**Leukotoxin LukE (lukE), Staphylococcus aureus [A0A0H2XJW6]**

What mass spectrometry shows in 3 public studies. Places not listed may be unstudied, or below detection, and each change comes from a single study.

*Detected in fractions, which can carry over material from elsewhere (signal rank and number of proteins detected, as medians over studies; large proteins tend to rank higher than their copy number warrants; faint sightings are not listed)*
cultured cells, culture medium: rank 73 of 500 (3 studies, 39 to 200)

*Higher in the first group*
6 h vs 3 h of growth, in secreted proteins from Staphylococcus aureus USA300 LAC cultures grown in TSB: 3.4-fold (n=4)

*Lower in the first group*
xdrA mutant vs wild type, mid-exponential phase (5 h), in secreted proteins (TCA-precipitated culture supernatant) of Staphylococcus aureus USA300 LAC grown in TSB for 5 h: 1.9-fold (n=3)
xdrA mutant vs wild type, stationary phase (15 h), in secreted proteins (TCA-precipitated culture supernatant) of Staphylococcus aureus USA300 LAC grown in TSB for 15 h: 2-fold (n=3)
16 h vs 3 h of growth, in secreted proteins from Staphylococcus aureus USA300 LAC cultures grown in TSB: 2.4-fold (n=4)
SS1045B (0.5 uM, 18 h) vs DMSO vehicle, in culture supernatant (secretome) of methicillin-resistant Staphylococcus aureus MRSA-1369 grown in chemically defined medium: 2.4-fold (n=3)